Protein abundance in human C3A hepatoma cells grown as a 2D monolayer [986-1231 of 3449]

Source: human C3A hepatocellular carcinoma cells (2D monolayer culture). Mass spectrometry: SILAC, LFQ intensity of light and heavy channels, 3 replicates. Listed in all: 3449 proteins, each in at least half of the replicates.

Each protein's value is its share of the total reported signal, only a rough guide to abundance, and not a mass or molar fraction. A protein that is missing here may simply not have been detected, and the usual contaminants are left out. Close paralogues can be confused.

{"Symbol": "TSFM", "Description": "Elongation factor Ts, mitochondrial", "Amount (ppm)": 250}
{"Symbol": "SNRPA", "Description": "U1 small nuclear ribonucleoprotein A", "Amount (ppm)": 250}
{"Symbol": "NOLC1", "Description": "Nucleolar and coiled-body phosphoprotein 1", "Amount (ppm)": 250}
{"Symbol": "MARCKSL1", "Description": "MARCKS-related protein", "Amount (ppm)": 250}
{"Symbol": "MVK", "Description": "Mevalonate kinase", "Amount (ppm)": 250}
{"Symbol": "IKBIP", "Description": "Inhibitor of nuclear factor kappa-B kinase-interacting protein", "Amount (ppm)": 250}
{"Symbol": "SEC61A1", "Description": "Protein transport protein Sec61 subunit alpha isoform 1", "Amount (ppm)": 250}
{"Symbol": "SART3", "Description": "Spliceosome associated factor 3, U4/U6 recycling protein", "Amount (ppm)": 250}
{"Symbol": "ATAD3B", "Description": "ATPase family AAA domain-containing protein 3B", "Amount (ppm)": 250}
{"Symbol": "PUF60", "Description": "Poly(U)-binding-splicing factor PUF60", "Amount (ppm)": 250}
{"Symbol": "WRNIP1", "Description": "ATPase WRNIP1", "Amount (ppm)": 250}
{"Symbol": "GAMT", "Description": "Guanidinoacetate N-methyltransferase", "Amount (ppm)": 250}
{"Symbol": "ATP5MK", "Description": "ATP synthase F(0) complex subunit k, mitochondrial", "Amount (ppm)": 250}
{"Symbol": "FARSA", "Description": "Phenylalanine--tRNA ligase alpha subunit", "Amount (ppm)": 250}
{"Symbol": "ANXA7", "Description": "Annexin A7", "Amount (ppm)": 250}
{"Symbol": "BLMH", "Description": "Bleomycin hydrolase", "Amount (ppm)": 250}
{"Symbol": "MTHFD1L", "Description": "Monofunctional C1-tetrahydrofolate synthase, mitochondrial", "Amount (ppm)": 250}
{"Symbol": "GLRX3", "Description": "Glutaredoxin-3", "Amount (ppm)": 250}
{"Symbol": "SNRPA1", "Description": "U2 small nuclear ribonucleoprotein A'", "Amount (ppm)": 250}
{"Symbol": "CCAR2", "Description": "Cell cycle and apoptosis regulator protein 2", "Amount (ppm)": 250}
{"Symbol": "NACA", "Description": "Nascent polypeptide-associated complex subunit alpha, muscle-specific form", "Amount (ppm)": 250}
{"Symbol": "SLC25A11", "Description": "Mitochondrial 2-oxoglutarate/malate carrier protein", "Amount (ppm)": 250}
{"Symbol": "STT3B", "Description": "Dolichyl-diphosphooligosaccharide--protein glycosyltransferase subunit STT3B", "Amount (ppm)": 250}
{"Symbol": "NPM3", "Description": "Nucleoplasmin-3", "Amount (ppm)": 250}
{"Symbol": "PSMD7", "Description": "26S proteasome non-ATPase regulatory subunit 7", "Amount (ppm)": 250}
{"Symbol": "BCLAF1", "Description": "Bcl-2-associated transcription factor 1", "Amount (ppm)": 250}
{"Symbol": "PDCD5", "Description": "Programmed cell death protein 5", "Amount (ppm)": 250}
{"Symbol": "CSNK2A1/CSNK2A3", "Description": "Casein kinase II subunit alpha", "Amount (ppm)": 250}
{"Symbol": "RAB1B", "Description": "Ras-related protein Rab-1B", "Amount (ppm)": 250}
{"Symbol": "NOP10", "Description": "H/ACA ribonucleoprotein complex subunit 3", "Amount (ppm)": 250}
{"Symbol": "MESD", "Description": "LRP chaperone MESD", "Amount (ppm)": 250}
{"Symbol": "DYNC1I2", "Description": "Cytoplasmic dynein 1 intermediate chain 2", "Amount (ppm)": 240}
{"Symbol": "NDUFA13", "Description": "NADH dehydrogenase [ubiquinone] 1 alpha subcomplex subunit 13", "Amount (ppm)": 240}
{"Symbol": "U2AF2", "Description": "Splicing factor U2AF 65 kDa subunit", "Amount (ppm)": 240}
{"Symbol": "PSMB7", "Description": "Proteasome subunit beta type-7", "Amount (ppm)": 240}
{"Symbol": "FLOT1", "Description": "Flotillin-1", "Amount (ppm)": 240}
{"Symbol": "TACO1", "Description": "Translational activator of cytochrome c oxidase 1", "Amount (ppm)": 240}
{"Symbol": "EIF3L", "Description": "Eukaryotic translation initiation factor 3 subunit L", "Amount (ppm)": 240}
{"Symbol": "PSMC2", "Description": "26S proteasome regulatory subunit 7", "Amount (ppm)": 240}
{"Symbol": "ABCD3", "Description": "ATP-binding cassette sub-family D member 3", "Amount (ppm)": 240}
{"Symbol": "CUTA", "Description": "Protein CutA", "Amount (ppm)": 240}
{"Symbol": "PCNA", "Description": "Proliferating cell nuclear antigen", "Amount (ppm)": 240}
{"Symbol": "GPC3", "Description": "Glypican-3", "Amount (ppm)": 240}
{"Symbol": "HIBCH", "Description": "3-hydroxyisobutyryl-CoA hydrolase, mitochondrial", "Amount (ppm)": 240}
{"Symbol": "NDUFC2/NDUFC2-KCTD14", "Description": "NADH dehydrogenase [ubiquinone] 1 subunit C2", "Amount (ppm)": 240}
{"Symbol": "REEP5", "Description": "Receptor expression-enhancing protein 5", "Amount (ppm)": 240}
{"Symbol": "VARS1", "Description": "Valine--tRNA ligase", "Amount (ppm)": 240}
{"Symbol": "ERP44", "Description": "Endoplasmic reticulum resident protein 44", "Amount (ppm)": 240}
{"Symbol": "PRPF40A", "Description": "Pre-mRNA-processing factor 40 homolog A", "Amount (ppm)": 240}
{"Symbol": "ANXA11", "Description": "Annexin A11", "Amount (ppm)": 240}
{"Symbol": "TXNDC17", "Description": "Thioredoxin domain-containing protein 17", "Amount (ppm)": 240}
{"Symbol": "SF3A1", "Description": "Splicing factor 3A subunit 1", "Amount (ppm)": 240}
{"Symbol": "GAR1", "Description": "H/ACA ribonucleoprotein complex subunit 1", "Amount (ppm)": 240}
{"Symbol": "MRPL15", "Description": "Large ribosomal subunit protein uL15m", "Amount (ppm)": 240}
{"Symbol": "HINT2", "Description": "Adenosine 5'-monophosphoramidase HINT2", "Amount (ppm)": 240}
{"Symbol": "COX7A2", "Description": "Cytochrome c oxidase subunit 7A2, mitochondrial", "Amount (ppm)": 240}
{"Symbol": "DDX1", "Description": "ATP-dependent RNA helicase DDX1", "Amount (ppm)": 240}
{"Symbol": "RALB", "Description": "Ras-related protein Ral-B", "Amount (ppm)": 240}
{"Symbol": "PSMD6", "Description": "26S proteasome non-ATPase regulatory subunit 6", "Amount (ppm)": 240}
{"Symbol": "RBBP4", "Description": "Histone-binding protein RBBP4", "Amount (ppm)": 240}
{"Symbol": "IDH3B", "Description": "Isocitrate dehydrogenase [NAD] subunit beta, mitochondrial", "Amount (ppm)": 240}
{"Symbol": "GBE1", "Description": "1,4-alpha-glucan-branching enzyme", "Amount (ppm)": 240}
{"Symbol": "NOP2", "Description": "28S rRNA (cytosine(4447)-C(5))-methyltransferase", "Amount (ppm)": 240}
{"Symbol": "NAXE", "Description": "NAD(P)H-hydrate epimerase", "Amount (ppm)": 240}
{"Symbol": "EIF3E", "Description": "Eukaryotic translation initiation factor 3 subunit E", "Amount (ppm)": 230}
{"Symbol": "GSTM3", "Description": "Glutathione S-transferase Mu 3", "Amount (ppm)": 230}
{"Symbol": "CLTA", "Description": "Clathrin light chain A", "Amount (ppm)": 230}
{"Symbol": "RAB5B", "Description": "Ras-related protein Rab-5B", "Amount (ppm)": 230}
{"Symbol": "SNX2", "Description": "Sorting nexin-2", "Amount (ppm)": 230}
{"Symbol": "ERO1A", "Description": "ERO1-like protein alpha", "Amount (ppm)": 230}
{"Symbol": "EIF4B", "Description": "Eukaryotic translation initiation factor 4B", "Amount (ppm)": 230}
{"Symbol": "SMARCA5", "Description": "SWI/SNF-related matrix-associated actin-dependent regulator of chromatin subfamily A member 5", "Amount (ppm)": 230}
{"Symbol": "PDPR", "Description": "Pyruvate dehydrogenase phosphatase regulatory subunit, mitochondrial", "Amount (ppm)": 230}
{"Symbol": "NT5E", "Description": "5'-nucleotidase", "Amount (ppm)": 230}
{"Symbol": "MRPS7", "Description": "Small ribosomal subunit protein uS7m", "Amount (ppm)": 230}
{"Symbol": "NDUFV1", "Description": "NADH dehydrogenase [ubiquinone] flavoprotein 1, mitochondrial", "Amount (ppm)": 230}
{"Symbol": "MRPS23", "Description": "Small ribosomal subunit protein mS23", "Amount (ppm)": 230}
{"Symbol": "FUBP1", "Description": "Far upstream element-binding protein 1", "Amount (ppm)": 230}
{"Symbol": "ATP6V1B2", "Description": "V-type proton ATPase subunit B, brain isoform", "Amount (ppm)": 230}
{"Symbol": "PSMB5", "Description": "Proteasome subunit beta type-5", "Amount (ppm)": 230}
{"Symbol": "SUCLA2", "Description": "Succinate--CoA ligase [ADP-forming] subunit beta, mitochondrial", "Amount (ppm)": 230}
{"Symbol": "PPP2CA", "Description": "Serine/threonine-protein phosphatase 2A catalytic subunit alpha isoform", "Amount (ppm)": 230}
{"Symbol": "C11orf54", "Description": "Ester hydrolase C11orf54", "Amount (ppm)": 230}
{"Symbol": "JUP", "Description": "Junction plakoglobin", "Amount (ppm)": 230}
{"Symbol": "HLA-A", "Description": "HLA class I histocompatibility antigen, A alpha chain", "Amount (ppm)": 230}
{"Symbol": "RAB14", "Description": "Ras-related protein Rab-14", "Amount (ppm)": 230}
{"Symbol": "FKBP4", "Description": "Peptidyl-prolyl cis-trans isomerase FKBP4", "Amount (ppm)": 230}
{"Symbol": "PRPF31", "Description": "U4/U6 small nuclear ribonucleoprotein Prp31", "Amount (ppm)": 230}
{"Symbol": "MGST2", "Description": "Microsomal glutathione S-transferase 2", "Amount (ppm)": 230}
{"Symbol": "TXNRD1", "Description": "Thioredoxin reductase 1, cytoplasmic", "Amount (ppm)": 230}
{"Symbol": "ETF1", "Description": "Eukaryotic peptide chain release factor subunit 1", "Amount (ppm)": 230}
{"Symbol": "HNMT", "Description": "Histamine N-methyltransferase", "Amount (ppm)": 230}
{"Symbol": "ERLIN1", "Description": "Erlin-1", "Amount (ppm)": 230}
{"Symbol": "CDV3", "Description": "Protein CDV3 homolog", "Amount (ppm)": 230}
{"Symbol": "PSMC6", "Description": "26S proteasome regulatory subunit 10B", "Amount (ppm)": 230}
{"Symbol": "PGM3", "Description": "Phosphoacetylglucosamine mutase", "Amount (ppm)": 230}
{"Symbol": "HNRNPAB", "Description": "Heterogeneous nuclear ribonucleoprotein A/B", "Amount (ppm)": 230}
{"Symbol": "GSPT1", "Description": "Eukaryotic peptide chain release factor GTP-binding subunit ERF3A", "Amount (ppm)": 230}
{"Symbol": "NFS1", "Description": "Cysteine desulfurase", "Amount (ppm)": 230}
{"Symbol": "BPNT1", "Description": "3'(2'),5'-bisphosphate nucleotidase 1", "Amount (ppm)": 230}
{"Symbol": "GNPNAT1", "Description": "Glucosamine 6-phosphate N-acetyltransferase", "Amount (ppm)": 230}
{"Symbol": "SQSTM1", "Description": "Sequestosome-1", "Amount (ppm)": 230}
{"Symbol": "HARS1", "Description": "Histidine--tRNA ligase, cytoplasmic", "Amount (ppm)": 230}
{"Symbol": "SCCPDH", "Description": "Saccharopine dehydrogenase-like oxidoreductase", "Amount (ppm)": 230}
{"Symbol": "COX20", "Description": "Cytochrome c oxidase assembly protein COX20, mitochondrial", "Amount (ppm)": 230}
{"Symbol": "BPHL", "Description": "Serine hydrolase BPHL", "Amount (ppm)": 230}
{"Symbol": "USO1", "Description": "General vesicular transport factor p115", "Amount (ppm)": 230}
{"Symbol": "TMT1B", "Description": "Thiol S-methyltransferase TMT1B", "Amount (ppm)": 230}
{"Symbol": "ASL", "Description": "Argininosuccinate lyase", "Amount (ppm)": 230}
{"Symbol": "KLC4", "Description": "Kinesin light chain 4", "Amount (ppm)": 230}
{"Symbol": "GRB2", "Description": "Growth factor receptor-bound protein 2", "Amount (ppm)": 220}
{"Symbol": "PRKAR1A", "Description": "cAMP-dependent protein kinase type I-alpha regulatory subunit", "Amount (ppm)": 220}
{"Symbol": "IPO5", "Description": "Importin-5", "Amount (ppm)": 220}
{"Symbol": "SHTN1", "Description": "Shootin-1", "Amount (ppm)": 220}
{"Symbol": "DENR", "Description": "Density-regulated protein", "Amount (ppm)": 220}
{"Symbol": "SH3BGRL3", "Description": "SH3 domain-binding glutamic acid-rich-like protein 3", "Amount (ppm)": 220}
{"Symbol": "SNRPG/SNRPGP15", "Description": "Small nuclear ribonucleoprotein G", "Amount (ppm)": 220}
{"Symbol": "SMU1", "Description": "WD40 repeat-containing protein SMU1", "Amount (ppm)": 220}
{"Symbol": "LYPLA1", "Description": "Acyl-protein thioesterase 1", "Amount (ppm)": 220}
{"Symbol": "RRP12", "Description": "RRP12-like protein", "Amount (ppm)": 220}
{"Symbol": "VAMP3", "Description": "Vesicle-associated membrane protein 3", "Amount (ppm)": 220}
{"Symbol": "ARMT1", "Description": "Damage-control phosphatase ARMT1", "Amount (ppm)": 220}
{"Symbol": "BCAM", "Description": "Basal cell adhesion molecule", "Amount (ppm)": 220}
{"Symbol": "CYC1", "Description": "Cytochrome c1, heme protein, mitochondrial", "Amount (ppm)": 220}
{"Symbol": "RNPS1", "Description": "RNA-binding protein with serine-rich domain 1", "Amount (ppm)": 220}
{"Symbol": "QDPR", "Description": "Dihydropteridine reductase", "Amount (ppm)": 220}
{"Symbol": "PPIL1", "Description": "Peptidyl-prolyl cis-trans isomerase-like 1", "Amount (ppm)": 220}
{"Symbol": "GTPBP4", "Description": "GTP-binding protein 4", "Amount (ppm)": 220}
{"Symbol": "LASP1", "Description": "LIM and SH3 domain protein 1", "Amount (ppm)": 220}
{"Symbol": "LAMB2", "Description": "Laminin subunit beta-2", "Amount (ppm)": 220}
{"Symbol": "EIF3I", "Description": "Eukaryotic translation initiation factor 3 subunit I", "Amount (ppm)": 220}
{"Symbol": "PSMB6", "Description": "Proteasome subunit beta type-6", "Amount (ppm)": 220}
{"Symbol": "SFXN3", "Description": "Sideroflexin-3", "Amount (ppm)": 220}
{"Symbol": "AP3B1", "Description": "AP-3 complex subunit beta-1", "Amount (ppm)": 220}
{"Symbol": "RNH1", "Description": "Ribonuclease inhibitor", "Amount (ppm)": 220}
{"Symbol": "THOP1", "Description": "Thimet oligopeptidase", "Amount (ppm)": 220}
{"Symbol": "SLC16A1", "Description": "Monocarboxylate transporter 1", "Amount (ppm)": 220}
{"Symbol": "MTDH", "Description": "Protein LYRIC", "Amount (ppm)": 220}
{"Symbol": "IST1", "Description": "IST1 homolog", "Amount (ppm)": 220}
{"Symbol": "NCSTN", "Description": "Nicastrin", "Amount (ppm)": 220}
{"Symbol": "NMT1", "Description": "Glycylpeptide N-tetradecanoyltransferase 1", "Amount (ppm)": 220}
{"Symbol": "TMED5", "Description": "Transmembrane emp24 domain-containing protein 5", "Amount (ppm)": 220}
{"Symbol": "IMPDH2", "Description": "Inosine-5'-monophosphate dehydrogenase 2", "Amount (ppm)": 220}
{"Symbol": "CARS2", "Description": "Probable cysteine--tRNA ligase, mitochondrial", "Amount (ppm)": 220}
{"Symbol": "PGAM5", "Description": "Serine/threonine-protein phosphatase PGAM5, mitochondrial", "Amount (ppm)": 220}
{"Symbol": "NSUN2", "Description": "RNA cytosine C(5)-methyltransferase NSUN2", "Amount (ppm)": 220}
{"Symbol": "FTL", "Description": "Ferritin light chain", "Amount (ppm)": 220}
{"Symbol": "KGD4", "Description": "Alpha-ketoglutarate dehydrogenase component 4", "Amount (ppm)": 220}
{"Symbol": "SLC2A1", "Description": "Solute carrier family 2, facilitated glucose transporter member 1", "Amount (ppm)": 220}
{"Symbol": "CISD2", "Description": "CDGSH iron-sulfur domain-containing protein 2", "Amount (ppm)": 220}
{"Symbol": "SSRP1", "Description": "FACT complex subunit SSRP1", "Amount (ppm)": 210}
{"Symbol": "DDB1", "Description": "DNA damage-binding protein 1", "Amount (ppm)": 210}
{"Symbol": "PEG10", "Description": "Retrotransposon-derived protein PEG10", "Amount (ppm)": 210}
{"Symbol": "RCC1", "Description": "Regulator of chromosome condensation", "Amount (ppm)": 210}
{"Symbol": "DAZAP1", "Description": "DAZ-associated protein 1", "Amount (ppm)": 210}
{"Symbol": "LAD1", "Description": "Ladinin-1", "Amount (ppm)": 210}
{"Symbol": "DFFA", "Description": "DNA fragmentation factor subunit alpha", "Amount (ppm)": 210}
{"Symbol": "SNTB1", "Description": "Beta-1-syntrophin", "Amount (ppm)": 210}
{"Symbol": "HSPH1", "Description": "Heat shock protein 105 kDa", "Amount (ppm)": 210}
{"Symbol": "UBE2I", "Description": "SUMO-conjugating enzyme UBC9", "Amount (ppm)": 210}
{"Symbol": "KYNU", "Description": "Kynureninase", "Amount (ppm)": 210}
{"Symbol": "DSG2", "Description": "Desmoglein-2", "Amount (ppm)": 210}
{"Symbol": "EIF3F", "Description": "Eukaryotic translation initiation factor 3 subunit F", "Amount (ppm)": 210}
{"Symbol": "WDR43", "Description": "WD repeat-containing protein 43", "Amount (ppm)": 210}
{"Symbol": "ISG15", "Description": "Ubiquitin-like protein ISG15", "Amount (ppm)": 210}
{"Symbol": "ABHD14B", "Description": "Putative protein-lysine deacylase ABHD14B", "Amount (ppm)": 210}
{"Symbol": "PPP1R7", "Description": "Protein phosphatase 1 regulatory subunit 7", "Amount (ppm)": 210}
{"Symbol": "SNRPF", "Description": "Small nuclear ribonucleoprotein F", "Amount (ppm)": 210}
{"Symbol": "CTSH", "Description": "Pro-cathepsin H", "Amount (ppm)": 210}
{"Symbol": "HSD17B10", "Description": "3-hydroxyacyl-CoA dehydrogenase type-2", "Amount (ppm)": 210}
{"Symbol": "RBBP7", "Description": "Histone-binding protein RBBP7", "Amount (ppm)": 210}
{"Symbol": "P4HA1", "Description": "Prolyl 4-hydroxylase subunit alpha-1", "Amount (ppm)": 210}
{"Symbol": "API5", "Description": "Apoptosis inhibitor 5", "Amount (ppm)": 210}
{"Symbol": "SEPTIN2", "Description": "Septin-2", "Amount (ppm)": 210}
{"Symbol": "UBA2", "Description": "SUMO-activating enzyme subunit 2", "Amount (ppm)": 210}
{"Symbol": "FARP1", "Description": "FERM, ARHGEF and pleckstrin domain-containing protein 1", "Amount (ppm)": 210}
{"Symbol": "EIF3D", "Description": "Eukaryotic translation initiation factor 3 subunit D", "Amount (ppm)": 210}
{"Symbol": "RRP9", "Description": "U3 small nucleolar RNA-interacting protein 2", "Amount (ppm)": 210}
{"Symbol": "RNASET2", "Description": "Ribonuclease T2", "Amount (ppm)": 210}
{"Symbol": "COPS2", "Description": "COP9 signalosome complex subunit 2", "Amount (ppm)": 210}
{"Symbol": "DNAJC8", "Description": "DnaJ homolog subfamily C member 8", "Amount (ppm)": 210}
{"Symbol": "ROCK2", "Description": "Rho-associated protein kinase 2", "Amount (ppm)": 210}
{"Symbol": "STOML2", "Description": "Stomatin-like protein 2, mitochondrial", "Amount (ppm)": 210}
{"Symbol": "TM9SF3", "Description": "Transmembrane 9 superfamily member 3", "Amount (ppm)": 210}
{"Symbol": "FUCA2", "Description": "Plasma alpha-L-fucosidase", "Amount (ppm)": 210}
{"Symbol": "COX5B", "Description": "Cytochrome c oxidase subunit 5B, mitochondrial", "Amount (ppm)": 210}
{"Symbol": "NDUFB10", "Description": "NADH dehydrogenase [ubiquinone] 1 beta subcomplex subunit 10", "Amount (ppm)": 210}
{"Symbol": "PCYT1A", "Description": "Choline-phosphate cytidylyltransferase A", "Amount (ppm)": 210}
{"Symbol": "ARPC5", "Description": "Actin-related protein 2/3 complex subunit 5", "Amount (ppm)": 210}
{"Symbol": "PRCP", "Description": "Lysosomal Pro-X carboxypeptidase", "Amount (ppm)": 210}
{"Symbol": "UPF1", "Description": "Regulator of nonsense transcripts 1", "Amount (ppm)": 210}
{"Symbol": "NDUFS2", "Description": "NADH dehydrogenase [ubiquinone] iron-sulfur protein 2, mitochondrial", "Amount (ppm)": 210}
{"Symbol": "PUS1", "Description": "Pseudouridylate synthase 1 homolog", "Amount (ppm)": 210}
{"Symbol": "PES1", "Description": "Pescadillo homolog", "Amount (ppm)": 210}
{"Symbol": "PYCR2", "Description": "Pyrroline-5-carboxylate reductase 2", "Amount (ppm)": 210}
{"Symbol": "DUSP3", "Description": "Dual specificity protein phosphatase 3", "Amount (ppm)": 210}
{"Symbol": "NDUFS8", "Description": "NADH dehydrogenase [ubiquinone] iron-sulfur protein 8, mitochondrial", "Amount (ppm)": 200}
{"Symbol": "DNAJA2", "Description": "DnaJ homolog subfamily A member 2", "Amount (ppm)": 200}
{"Symbol": "ITGB1", "Description": "Integrin beta-1", "Amount (ppm)": 200}
{"Symbol": "SF3A2", "Description": "Splicing factor 3A subunit 2", "Amount (ppm)": 200}
{"Symbol": "SEC62", "Description": "Translocation protein SEC62", "Amount (ppm)": 200}
{"Symbol": "PSMB4", "Description": "Proteasome subunit beta type-4", "Amount (ppm)": 200}
{"Symbol": "ATP6V1G1", "Description": "V-type proton ATPase subunit G 1", "Amount (ppm)": 200}
{"Symbol": "UCHL3", "Description": "Ubiquitin carboxyl-terminal hydrolase isozyme L3", "Amount (ppm)": 200}
{"Symbol": "ACADS", "Description": "Short-chain specific acyl-CoA dehydrogenase, mitochondrial", "Amount (ppm)": 200}
{"Symbol": "XRN2", "Description": "5'-3' exoribonuclease 2", "Amount (ppm)": 200}
{"Symbol": "COLGALT1", "Description": "Procollagen galactosyltransferase 1", "Amount (ppm)": 200}
{"Symbol": "ACAA1", "Description": "3-ketoacyl-CoA thiolase, peroxisomal", "Amount (ppm)": 200}
{"Symbol": "ABCE1", "Description": "ATP-binding cassette sub-family E member 1", "Amount (ppm)": 200}
{"Symbol": "MAPK1", "Description": "Mitogen-activated protein kinase 1", "Amount (ppm)": 200}
{"Symbol": "SRP9", "Description": "Signal recognition particle 9 kDa protein", "Amount (ppm)": 200}
{"Symbol": "A1CF", "Description": "APOBEC1 complementation factor", "Amount (ppm)": 200}
{"Symbol": "ESYT1", "Description": "Extended synaptotagmin-1", "Amount (ppm)": 200}
{"Symbol": "IDI1", "Description": "Isopentenyl-diphosphate Delta-isomerase 1", "Amount (ppm)": 200}
{"Symbol": "NDUFA10", "Description": "NADH dehydrogenase [ubiquinone] 1 alpha subcomplex subunit 10, mitochondrial", "Amount (ppm)": 200}
{"Symbol": "ISOC1", "Description": "Isochorismatase domain-containing protein 1", "Amount (ppm)": 200}
{"Symbol": "PDHA1", "Description": "Pyruvate dehydrogenase E1 component subunit alpha, somatic form, mitochondrial", "Amount (ppm)": 200}
{"Symbol": "FAM169A", "Description": "Soluble lamin-associated protein of 75 kDa", "Amount (ppm)": 200}
{"Symbol": "ATE1", "Description": "Arginyl-tRNA--protein transferase 1", "Amount (ppm)": 200}
{"Symbol": "ITPA", "Description": "Inosine triphosphate pyrophosphatase", "Amount (ppm)": 200}
{"Symbol": "FN1", "Description": "Fibronectin", "Amount (ppm)": 200}
{"Symbol": "DDX19A", "Description": "ATP-dependent RNA helicase DDX19A", "Amount (ppm)": 200}
{"Symbol": "PNPT1", "Description": "Polyribonucleotide nucleotidyltransferase 1, mitochondrial", "Amount (ppm)": 200}
{"Symbol": "PTTG1IP", "Description": "Pituitary tumor-transforming gene 1 protein-interacting protein", "Amount (ppm)": 200}
{"Symbol": "LRPAP1", "Description": "Alpha-2-macroglobulin receptor-associated protein", "Amount (ppm)": 200}
{"Symbol": "ATP6V1E1", "Description": "V-type proton ATPase subunit E 1", "Amount (ppm)": 200}
{"Symbol": "ZMPSTE24", "Description": "CAAX prenyl protease 1 homolog", "Amount (ppm)": 200}
{"Symbol": "DNPEP", "Description": "Aspartyl aminopeptidase", "Amount (ppm)": 200}
{"Symbol": "SNRNP40", "Description": "U5 small nuclear ribonucleoprotein 40 kDa protein", "Amount (ppm)": 200}
{"Symbol": "PGM1", "Description": "Phosphoglucomutase-1", "Amount (ppm)": 200}
{"Symbol": "TMEM205", "Description": "Transmembrane protein 205", "Amount (ppm)": 200}
{"Symbol": "SGPL1", "Description": "Sphingosine-1-phosphate lyase 1", "Amount (ppm)": 190}
{"Symbol": "TXNRD2", "Description": "Thioredoxin reductase 2, mitochondrial", "Amount (ppm)": 190}
{"Symbol": "GGCX", "Description": "Vitamin K-dependent gamma-carboxylase", "Amount (ppm)": 190}
{"Symbol": "SRM", "Description": "Spermidine synthase", "Amount (ppm)": 190}
{"Symbol": "PCK1", "Description": "Phosphoenolpyruvate carboxykinase, cytosolic [GTP]", "Amount (ppm)": 190}
{"Symbol": "SDF4", "Description": "45 kDa calcium-binding protein", "Amount (ppm)": 190}
{"Symbol": "OSBP", "Description": "Oxysterol-binding protein 1", "Amount (ppm)": 190}
{"Symbol": "MLEC", "Description": "Malectin", "Amount (ppm)": 190}
{"Symbol": "DCTN1", "Description": "Dynactin subunit 1", "Amount (ppm)": 190}
{"Symbol": "NDUFV2", "Description": "NADH dehydrogenase [ubiquinone] flavoprotein 2, mitochondrial", "Amount (ppm)": 190}
{"Symbol": "GCDH", "Description": "Glutaryl-CoA dehydrogenase, mitochondrial", "Amount (ppm)": 190}
{"Symbol": "EPCAM", "Description": "Epithelial cell adhesion molecule", "Amount (ppm)": 190}
{"Symbol": "MPHOSPH10", "Description": "U3 small nucleolar ribonucleoprotein protein MPP10", "Amount (ppm)": 190}
{"Symbol": "NAPA", "Description": "Alpha-soluble NSF attachment protein", "Amount (ppm)": 190}
{"Symbol": "S100A13", "Description": "Protein S100-A13", "Amount (ppm)": 190}